Title: Endotoxin effects on the heart metabolome of young adult male mice (positive-ion assay)

Young adult (10-week-old) male C57BL/6J mice received 3 mg/kg lipopolysaccharide (LPS) intraperitoneally, a dose that impairs heart function without killing the animals, and were compared with PBS-injected sham mice. LPS, from the outer membrane of Gram-negative bacteria, provokes a systemic inflammatory response used to model septic cardiomyopathy. Hearts were taken 18 hours later for targeted HILIC LC-MS/MS in positive ion mode.

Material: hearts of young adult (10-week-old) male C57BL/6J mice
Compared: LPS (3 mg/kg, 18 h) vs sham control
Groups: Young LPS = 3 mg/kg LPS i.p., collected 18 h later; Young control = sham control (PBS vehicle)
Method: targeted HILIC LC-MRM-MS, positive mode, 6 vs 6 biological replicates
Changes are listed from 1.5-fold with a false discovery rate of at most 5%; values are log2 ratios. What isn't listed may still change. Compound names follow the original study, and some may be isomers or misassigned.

Of 84 compounds tested, 12 were higher and 12 lower in “Young LPS” than in “Young control”.

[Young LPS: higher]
Molecule	Log2 fold change	Replicates agreeing	q
7-Methylguanine	+2.1	6/6	4e-07
Succinylcarnitine	+1.9	6/6	3e-07
Glutarylcarnitine	+1.7	6/6	1e-06
1-Methyladenosine	+1.4	6/6	6e-05
Cytidine	+1.3	6/6	3e-08
Deoxycytidine	+1.3	6/6	3e-08
Dimethylglycine	+1.2	6/6	3e-05
Carnosine	+1.0	6/6	0.0001
NAD+	+0.7	6/6	0.01
N6,N6,N6-Trimethyllysine	+0.6	6/6	0.002
1-Methylhistidine or 3-Methylhistidine	+0.6	6/6	0.001
1-Methylnicotinamide	+0.6	6/6	0.008

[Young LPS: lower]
Name	Log2 fold change	Replicates agreeing	q
Adenosine	-3.6	6/6	7e-07
Isovalerylcarnitine	-2.5	6/6	6e-06
Glycerophosphocholine	-1.9	6/6	3e-07
CAR 2:0	-1.7	6/6	0.002
Methionine	-1.5	6/6	3e-07
Methionine sulfoxide	-1.4	6/6	2e-05
Serine	-1.1	6/6	4e-07
Asparagine	-0.9	6/6	2e-06
Guanosine	-0.7	5/6	0.02
Arginine	-0.7	6/6	6e-05
Aspartic acid	-0.6	6/6	0.003
2-Aminoisobutyric acid	-0.6	6/6	0.03

Succinylcarnitine and glutarylcarnitine rise while acetylcarnitine and isovalerylcarnitine fall, suggesting shifts in mitochondrial acyl-CoA handling. 7-Methylguanine and 1-methyladenosine increase, and methionine, serine, asparagine and arginine decrease. The large drop in adenosine should be interpreted with care because adenosine forms rapidly from ATP after excision.